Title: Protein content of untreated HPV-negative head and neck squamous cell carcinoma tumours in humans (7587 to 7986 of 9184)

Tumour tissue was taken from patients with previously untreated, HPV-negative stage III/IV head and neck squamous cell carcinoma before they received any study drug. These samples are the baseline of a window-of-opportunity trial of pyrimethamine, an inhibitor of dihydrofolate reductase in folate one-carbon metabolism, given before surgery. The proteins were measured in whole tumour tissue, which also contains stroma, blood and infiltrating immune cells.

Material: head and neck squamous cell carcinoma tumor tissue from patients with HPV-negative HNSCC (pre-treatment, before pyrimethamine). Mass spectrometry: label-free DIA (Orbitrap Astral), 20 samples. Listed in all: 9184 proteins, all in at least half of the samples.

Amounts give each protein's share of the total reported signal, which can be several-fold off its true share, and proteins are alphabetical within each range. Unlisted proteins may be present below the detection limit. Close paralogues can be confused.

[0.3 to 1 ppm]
ATP-binding cassette sub-family B member 10, mitochondrial (ABCB10); Aggrecan core protein (ACAN); Acyl-CoA synthetase short-chain family member 3, mitochondrial (ACSS3); Activin receptor type-1 (ACVR1); Disintegrin and metalloproteinase domain-containing protein 15 (ADAM15); A disintegrin and metalloproteinase with thrombospondin motifs 1 (ADAMTS1); Probable inactive tRNA-specific adenosine deaminase-like protein 3 (ADAT3); Adenylate cyclase type 3 (ADCY3); Actin filament-associated protein 1-like 1 (AFAP1L1); Arf-GAP with GTPase, ANK repeat and PH domain-containing protein 1 (AGAP1); Transcription factor Gibbin (AHDC1); A-kinase anchor protein 10, mitochondrial (AKAP10); AKT-interacting protein (AKTIP); Ankyrin repeat domain-containing protein 49 (ANKRD49); Serine/threonine-protein phosphatase 6 regulatory ankyrin repeat subunit C (ANKRD52); AP-3 complex subunit sigma-2 (AP3S2).
Aprataxin and PNK-like factor (APLF); Arf-GAP with Rho-GAP domain, ANK repeat and PH domain-containing protein 3 (ARAP3); Rho GTPase-activating protein 21 (ARHGAP21); AT-rich interactive domain-containing protein 5B (ARID5B); Arsenite methyltransferase (AS3MT); Arf-GAP with SH3 domain, ANK repeat and PH domain-containing protein 2 (ASAP2); Activating transcription factor 7-interacting protein 1 (ATF7IP); Cysteine protease ATG4C (ATG4C); Phospholipid-transporting ATPase IH (ATP11A); Aurora kinase A (AURKA); N-acetyllactosaminide beta-1,3-N-acetylglucosaminyltransferase 2 (B3GNT2); Ubiquitin carboxyl-terminal hydrolase BAP1 (BAP1); Bublin coiled-coil protein (BBLN); BBSome complex member BBS1 (BBS1); HMG box transcription factor BBX (BBX); B-cell lymphoma 3 protein (BCL3).
B-cell CLL/lymphoma 7 protein family member A (BCL7A); BLOC-1-related complex subunit 8 (BORCS8); BPI fold-containing family A member 1 (BPIFA1); Breast cancer metastasis-suppressor 1 (BRMS1); Cell adhesion molecule 1 (CADM1); Calcyphosin (CAPS); E3 ubiquitin-protein ligase Hakai (CBLL1); Coiled-coil domain-containing protein 91 (CCDC91); CCN family member 1 (CCN1); CCN family member 5 (CCN5); Cyclin-H (CCNH); CD180 antigen (CD180); B-lymphocyte antigen CD19 (CD19); T-cell surface glycoprotein CD3 delta chain (CD3D); T-cell surface glycoprotein CD3 gamma chain (CD3G); CD99 antigen-like protein 2 (CD99L2).
Cyclin-dependent kinase 18 (CDK18); Cyclin-dependent kinase-like 5 (CDKL5); Cyclin-dependent kinase inhibitor 1 (CDKN1A); CCAAT/enhancer-binding protein delta (CEBPD); Major centromere autoantigen B (CENPB); Centromere protein F (CENPF); Centromere protein K (CENPK); Centrosomal protein of 152 kDa (CEP152); Centrosomal protein of 44 kDa (CEP44); Centrosomal protein of 68 kDa (CEP68); Cilia- and flagella-associated protein 97 (CFAP97); Complement factor H-related protein 4 (CFHR4); Chromodomain-helicase-DNA-binding protein 3 (CHD3); Serine/threonine-protein kinase Chk2 (CHEK2); Charged multivesicular body protein 4c (CHMP4C); Chondroitin sulfate glucuronyltransferase (CHPF2).
Carbohydrate sulfotransferase 11 (CHST11); Cytoskeleton-associated protein 2 (CKAP2); Chloride intracellular channel protein 5 (CLIC5); COX assembly mitochondrial protein homolog (CMC1); Cap-specific mRNA (nucleoside-2'-O-)-methyltransferase 2 (CMTR2); Connector enhancer of kinase suppressor of ras 1 (CNKSR1); CCR4-NOT transcription complex subunit 4 (CNOT4); Cytochrome c oxidase assembly factor 1 homolog (COA1); Cytochrome c oxidase assembly factor 4 homolog, mitochondrial (COA4); Carbamoyl-phosphate synthase [ammonia], mitochondrial (CPS1); Casein kinase I isoform gamma-2 (CSNK1G2); Cystatin-SA (CST2); Alpha-catulin (CTNNAL1); CWF19-like protein 2 (CWF19L2); PGAP2-interacting protein (CWH43); Stromal cell-derived factor 1 (CXCL12).
DDB1- and CUL4-associated factor 6 (DCAF6); mRNA-decapping enzyme 1B (DCP1B); m7GpppN-mRNA hydrolase (DCP2); DCN1-like protein 3 (DCUN1D3); Probable ATP-dependent RNA helicase DDX28 (DDX28); ATP-dependent RNA helicase DDX55 (DDX55); Probable ATP-dependent RNA helicase DDX59 (DDX59); Peroxisomal 2,4-dienoyl-CoA reductase [(3E)-enoyl-CoA-producing] (DECR2); Diacylglycerol kinase theta (DGKQ); DnaJ homolog subfamily B member 9 (DNAJB9); Protein DOP1A (DOP1A); 2-(3-amino-3-carboxypropyl)histidine synthase subunit 1 (DPH1); DNA damage-regulated autophagy modulator protein 2 (DRAM2); RNA/RNP complex-1-interacting phosphatase (DUSP11); Dual specificity protein phosphatase 22 (DUSP22); Cytoplasmic dynein 2 heavy chain 1 (DYNC2H1).
Enoyl-CoA hydratase domain-containing protein 3, mitochondrial (ECHDC3); Extracellular matrix protein 2 (ECM2); Evolutionarily conserved signaling intermediate in Toll pathway, mitochondrial (ECSIT); Embryonal Fyn-associated substrate (EFS); Pikachurin (EGFLAM); Elongator complex protein 4 (ELP4); GTPase Era, mitochondrial (ERAL1); General transcription and DNA repair factor IIH helicase/translocase subunit XPB (ERCC3); Transcriptional regulator ERG (ERG); Protein C-ets-1 (ETS1); Protein FAM110C (FAM110C); Protein FAM118B (FAM118B); Protein FAM89A (FAM89A); Protein FAM98C (FAM98C); Fanconi anemia group D2 protein (FANCD2); F-box/LRR-repeat protein 15 (FBXL15).
F-box only protein 42 (FBXO42); F-box only protein 9 (FBXO9); F-box/WD repeat-containing protein 2 (FBXW2); rRNA-processing protein FCF1 homolog (FCF1); Fasciculation and elongation protein zeta-2 (FEZ2); FYVE, RhoGEF and PH domain-containing protein 5 (FGD5); Folliculin (FLCN); Vascular endothelial growth factor receptor 1 (FLT1); Forkhead box protein E1 (FOXE1); Forkhead box protein K2 (FOXK2); Forkhead box protein P1 (FOXP1); Ferric-chelate reductase 1 (FRRS1); Frizzled-6 (FZD6); GA-binding protein subunit beta-2 (GABPB2); Granule associated Rac and RHOG effector protein 1 (GARRE1); Golgi-associated kinase 1B (GASK1B).
Non-lysosomal glucosylceramidase (GBA2); Guanylate-binding protein 7 (GBP7); Gem-associated protein 2 (GEMIN2); Ribosome-releasing factor 2, mitochondrial (GFM2); Zinc finger protein GLI2 (GLI2); Glucocorticoid modulatory element-binding protein 1 (GMEB1); Guanine nucleotide-binding protein G(o) subunit alpha (GNAO1); G-protein coupled receptor 68 (GPR68); G protein-regulated inducer of neurite outgrowth 1 (GPRIN1); G-protein-signaling modulator 2 (GPSM2); GTP-binding protein 2 (GTPBP2); 5-taurinomethyluridine-[tRNA] synthase subunit GTPB3, mitochondrial (GTPBP3); Very-long-chain (3R)-3-hydroxyacyl-CoA dehydratase 4 (HACD4); 2-hydroxyacyl-CoA lyase 1 (HACL1); HAUS augmin-like complex subunit 8 (HAUS8); Hepatitis A virus cellular receptor 2 (HAVCR2).
Probable E3 ubiquitin-protein ligase HECTD4 (HECTD4); Methyltransferase HEMK2 (HEMK2); Hexosaminidase D (HEXD); Sarcoplasmic reticulum histidine-rich calcium-binding protein (HRC); 3 beta-hydroxysteroid dehydrogenase type 7 (HSD3B7); HSPB1-associated protein 1 (HSPBAP1); Intraflagellar transport protein 81 homolog (IFT81); Immunoglobulin heavy constant epsilon (IGHE); Immunoglobulin heavy variable 1-3 (IGHV1-3); Immunoglobulin heavy variable 3-43 (IGHV3-43); Immunoglobulin kappa variable 1-16 (IGKV1-16); Interleukin-10 receptor subunit beta (IL10RB); Interleukin-17 receptor A (IL17RA); Insulin receptor substrate 2 (IRS2); Integrin beta-like protein 1 (ITGBL1); Tyrosine-protein kinase JAK2 (JAK2).
Tyrosine-protein kinase JAK3 (JAK3); Lysine-specific histone demethylase 2 (KDM1B); Kinesin-like protein KIF20A (KIF20A); Krueppel-like factor 10 (KLF10); Kelch-like protein 11 (KLHL11); Kelch-like protein 12 (KLHL12); Histone-lysine N-methyltransferase 2B (KMT2B); Lymphocyte transmembrane adapter 1 (LAX1); Leukocyte immunoglobulin-like receptor subfamily A member 2 (LILRA2); Leukocyte immunoglobulin-like receptor subfamily A member 6 (LILRA6); Lipase maturation factor 1 (LMF1); Leiomodin-2 (LMOD2); Leucine-rich repeat-containing protein 42 (LRRC42); Lymphocyte antigen 6K (LY6K); Complex III assembly factor LYRM7 (LYRM7); Lysosomal-trafficking regulator (LYST).
Lymphatic vessel endothelial hyaluronic acid receptor 1 (LYVE1); Protein MAK16 homolog (MAK16); Mitochondrial assembly of ribosomal large subunit protein 1 (MALSU1); Mitogen-activated protein kinase kinase kinase 11 (MAP3K11); Mannan-binding lectin serine protease 1 (MASP1); MAU2 chromatid cohesion factor homolog (MAU2); Mediator of RNA polymerase II transcription subunit 18 (MED18); Mediator of RNA polymerase II transcription subunit 27 (MED27); Mediator of RNA polymerase II transcription subunit 9 (MED9); Protein-L-histidine N-pros-methyltransferase (METTL9); Mitochondrial genome maintenance exonuclease 1 (MGME1); Uroporphyrinogen-III synthase (Mgu); Muskelin (MKLN1); E3 ubiquitin-protein ligase makorin-2 (MKRN2); Matrix metalloproteinase-19 (MMP19); rRNA methyltransferase 3, mitochondrial (MRM3).
Large ribosomal subunit protein bL21m (MRPL21); B-lymphocyte antigen CD20 (MS4A1); Macrophage-stimulating protein receptor (MST1R); Translation initiation factor IF-3, mitochondrial (MTIF3); Phosphatidylinositol-3,5-bisphosphate 3-phosphatase MTMR2 (MTMR2); 5-taurinomethyluridine-[tRNA] synthase subunit MTO1, mitochondrial (MTO1); Myelin expression factor 2 (MYEF2); Myocardial zonula adherens protein (MYZAP); N-alpha-acetyltransferase 16, NatA auxiliary subunit (NAA16); N-alpha-acetyltransferase 40 (NAA40); NGFI-A-binding protein 1 (NAB1); Nucleus accumbens-associated protein 2 (NACC2); H/ACA ribonucleoprotein complex non-core subunit NAF1 (NAF1); Neuron navigator 2 (NAV2); NADH dehydrogenase (ubiquinone) complex I, assembly factor 6 (NDUFAF6); Enhancer of filamentation 1 (NEDD9).
Nuclear envelope integral membrane protein 1 (NEMP1); Neuralized-like protein 4 (NEURL4); NFATC2-interacting protein (NFATC2IP); Neugrin (NGRN); Actin remodeling regulator NHS (NHS); NHS-like protein 2 (NHSL2); Ninein (NIN); NACHT, LRR and PYD domains-containing protein 1 (NLRP1); Nicotinamide riboside kinase 1 (NMRK1); Nitric oxide-associated protein 1 (NOA1); Nuclear receptor subfamily 2 group C member 2 (NR2C2); Non-structural maintenance of chromosomes element 1 homolog (NSMCE1); Non-structural maintenance of chromosomes element 4 homolog A (NSMCE4A); NAD-capped RNA hydrolase NUDT12 (NUDT12); Uridine diphosphate glucose pyrophosphatase NUDT14 (NUDT14); ORC ubiquitin ligase 1 (OBI1).
2-oxoglutarate and iron-dependent oxygenase domain-containing protein 3 (OGFOD3); Oncostatin-M-specific receptor subunit beta (OSMR); Phosphofurin acidic cluster sorting protein 2 (PACS2); Pantothenate kinase 2, mitochondrial (PANK2); PCNA-associated factor (PCLAF); GPI-N-acetylgalactosamine transferase PGAP4 (PGAP4); Phagosome assembly factor 1 (PHAF1); Peptidase inhibitor 16 (PI16); GPI ethanolamine phosphate transferase 1 (PIGN); GPI ethanolamine phosphate transferase 3, catalytic subunit (PIGO); Phosphatidylinositol 4,5-bisphosphate 3-kinase catalytic subunit alpha isoform (PIK3CA); Phosphatidylinositol 4-phosphate 5-kinase type-1 gamma (PIP5K1C); Pituitary homeobox 1 (PITX1); Membrane-associated tyrosine- and threonine-specific cdc2-inhibitory kinase (PKMYT1); Phospholipid phosphatase 2 (PLPP2); Arginine/serine-rich protein PNISR (PNISR).
Calcium-independent phospholipase A2-gamma (PNPLA8); DNA-directed RNA polymerase III subunit RPC6 (POLR3F); DNA-directed RNA polymerase, mitochondrial (POLRMT); Protein O-mannose kinase (POMK); POU domain, class 2, transcription factor 2 (POU2F2); Phosphopantothenoylcysteine decarboxylase (PPCDC); Inositol hexakisphosphate and diphosphoinositol-pentakisphosphate kinase 1 (PPIP5K1); Protein phosphatase 1L (PPM1L); Serine/threonine-protein phosphatase 4 regulatory subunit 3B (PPP4R3B); Protein regulator of cytokinesis 1 (PRC1); PR domain zinc finger protein 2 (PRDM2); cAMP-dependent protein kinase catalytic subunit PRKX (PRKX); Pre-mRNA-splicing factor 18 (PRPF18); Transmembrane gamma-carboxyglutamic acid protein 4 (PRRG4); Peroxiredoxin-like 2C (PRXL2C); Pleiotrophin (PTN).
Tyrosine-protein phosphatase non-receptor type 3 (PTPN3); PX domain-containing protein kinase-like protein (PXK); Glutamine and serine-rich protein 1 (QSER1); Ras-related protein Rab-44 (RAB44); RNA-binding motif, single-stranded-interacting protein 3 (RBMS3); Retinoid-binding protein 7 (RBP7); RNA-binding protein with multiple splicing (RBPMS); RING finger and CHY zinc finger domain-containing protein 1 (RCHY1); Retinol dehydrogenase 16 (RDH16); RalBP1-associated Eps domain-containing protein 2 (REPS2); DNA-binding protein RFX2 (RFX2); Regulator of G-protein signaling 12 (RGS12); Rhomboid-related protein 4 (RHBDD1); Serine/threonine-protein kinase RIO2 (RIOK2); Serine/threonine-protein kinase RIO3 (RIOK3); RecQ-mediated genome instability protein 1 (RMI1).
E3 ubiquitin-protein ligase RNF14 (RNF14); mRNA-capping enzyme (RNGTT); Renalase (RNLS); Protein rogdi homolog (ROGDI); Putative RNA polymerase II subunit B1 CTD phosphatase RPAP2 (RPAP2); Ribonuclease P protein subunit p25 (RPP25); Lysine-specific demethylase RSBN1L (RSBN1L); Sterol regulatory element-binding protein cleavage-activating protein (SCAP); Scavenger receptor class F member 1 (SCARF1); Scavenger receptor class F member 2 (SCARF2); Serologically defined colon cancer antigen 8 (SDCCAG8); Selenoprotein N (SELENON); Sentrin-specific protease 1 (SENP1); SAGA-associated factor 29 (SGF29); SH2B adapter protein 1 (SH2B1); E3 ubiquitin-protein ligase SH3RF2 (SH3RF2).
SH3 and multiple ankyrin repeat domains protein 3 (SHANK3); SH2 domain-containing adapter protein B (SHB); Single Ig IL-1-related receptor (SIGIRR); Sialic acid-binding Ig-like lectin 10 (SIGLEC10); Suppressor of IKBKE 1 (SIKE1); Src kinase-associated phosphoprotein 1 (SKAP1); Natural resistance-associated macrophage protein 2 (SLC11A2); Solute carrier family 22 member 23 (SLC22A23); Solute carrier family 25 member 35 (SLC25A35); Solute carrier family 2, facilitated glucose transporter member 9 (SLC2A9); Proton-coupled amino acid transporter 1 (SLC36A1); Zinc transporter ZIP10 (SLC39A10); Equilibrative nucleobase transporter 1 (SLC43A3); Solute carrier family 66 member 3 (SLC66A3); Sodium- and chloride-dependent GABA transporter 3 (SLC6A11); Sodium- and chloride-dependent creatine transporter 1 (SLC6A8).
Slit homolog 3 protein (SLIT3); Nonsense-mediated mRNA decay factor SMG5 (SMG5); Suppressor of cytokine signaling 6 (SOCS6); Son of sevenless homolog 2 (SOS2); Transcription factor SOX-15 (SOX15); Transcription factor Sp2 (SP2); Kinetochore protein Spc24 (SPC24); Protein spinster homolog 1 (SPNS1); SPRY domain-containing protein 3 (SPRYD3); Sterol regulatory element-binding protein 2 (SREBF2); Serum response factor-binding protein 1 (SRFBP1); Serine racemase (SRR); Protein phosphatase Slingshot homolog 1 (SSH1); Protein phosphatase Slingshot homolog 2 (SSH2); StAR-related lipid transfer protein 13 (STARD13); StAR-related lipid transfer protein 3 (STARD3).
Stanniocalcin-2 (STC2); Syncoilin (SYNC); KICSTOR complex protein SZT2 (SZT2); Transcription initiation factor TFIID subunit 10 (TAF10); Transcription initiation factor TFIID subunit 12 (TAF12); Transcription initiation factor TFIID subunit 7 (TAF7); Transcription initiation factor TFIID subunit 8 (TAF8); Transport and Golgi organization protein 6 homolog (TANGO6); Transmembrane anterior posterior transformation protein 1 homolog (TAPT1); 3'-5' RNA nuclease TATDN2 (TATDN2); TBC1 domain family member 8B (TBC1D8B); Transcription factor 4 (TCF4); Tudor domain-containing protein 3 (TDRD3); Tudor and KH domain-containing protein (TDRKH); Tectonin beta-propeller repeat-containing protein 1 (TECPR1); Transcription elongation factor, mitochondrial (TEFM).
Testis-expressed protein 2 (TEX2); Trefoil factor 3 (TFF3); 52 kDa repressor of the inhibitor of the protein kinase (THAP12); Rho guanine nucleotide exchange factor TIAM1 (TIAM1); TLC domain-containing protein 3A (TLCD3A); Protein lifeguard 3 (TMBIM1); Transmembrane and coiled-coil domain-containing protein 4 (TMCO4); Transmembrane protein 119 (TMEM119); Transmembrane protein 128 (TMEM128); Transmembrane protein 143 (TMEM143); BOS complex subunit TMEM147 (TMEM147); Transmembrane protein 201 (TMEM201); Transmembrane protein 238 (TMEM238); Transmembrane protein 59 (TMEM59); Transmembrane and ubiquitin-like domain-containing protein 2 (TMUB2); Tumor necrosis factor alpha-induced protein 8-like protein 3 (TNFAIP8L3).
Tumor necrosis factor ligand superfamily member 10 (TNFSF10); TRAF2 and NCK-interacting protein kinase (TNIK); TNFAIP3-interacting protein 2 (TNIP2); Tripartite motif-containing protein 55 (TRIM55); tRNA methyltransferase 10 homolog A (TRMT10A); tRNA-splicing endonuclease subunit Sen54 (TSEN54); 18S rRNA aminocarboxypropyltransferase (TSR3); Tetratricopeptide repeat protein 28 (TTC28); Tubulin--tyrosine ligase (TTL); Gamma-tubulin complex component 6 (TUBGCP6); Thioredoxin-like protein 4B (TXNL4B); Thymidylate synthase (TYMS); Ubiquitin-conjugating enzyme E2 S (UBE2S); Ubiquitin-protein ligase E3B (UBE3B); Ubiquitin-like protein 3 (UBL3); E3 ubiquitin-protein ligase UBR3 (UBR3).
Ubiquitin domain-containing protein 2 (UBTD2); Protein unc-119 homolog A (UNC119); Netrin receptor UNC5B (UNC5B); Ubiquitin carboxyl-terminal hydrolase 36 (USP36); Protein UXT (UXT); Vang-like protein 2 (VANGL2); Vacuolar protein sorting-associated protein 54 (VPS54); WASH complex subunit 2C (WASHC2C); WD repeat-containing protein WRAP73 (WRAP73); Bifunctional 3'-5' exonuclease/ATP-dependent helicase WRN (WRN); Protein WWC2 (WWC2); Protein WWC3 (WWC3); Solute carrier family 53 member 1 (XPR1); Protein YIPF6 (YIPF6); Zinc finger and BTB domain-containing protein 11 (ZBTB11); Zinc finger and BTB domain-containing protein 2 (ZBTB2).
Zinc finger and BTB domain-containing protein 20 (ZBTB20); Zinc finger CCHC domain-containing protein 7 (ZCCHC7); Palmitoyltransferase ZDHHC12 (ZDHHC12); Palmitoyltransferase ZDHHC17 (ZDHHC17); Palmitoyltransferase ZDHHC3 (ZDHHC3); Zinc finger X-chromosomal protein (ZFX); Zinc finger FYVE domain-containing protein 1 (ZFYVE1); Zinc finger protein with KRAB and SCAN domains 1 (ZKSCAN1); Zinc finger MYND domain-containing protein 11 (ZMYND11); Zinc finger protein 260 (ZNF260); E3 SUMO-protein ligase ZNF451 (ZNF451); Zinc finger protein 460 (ZNF460); Zinc finger protein 532 (ZNF532); Zinc finger protein 592 (ZNF592); Zinc finger protein 687 (ZNF687); Zinc finger protein ZXDC (ZXDC).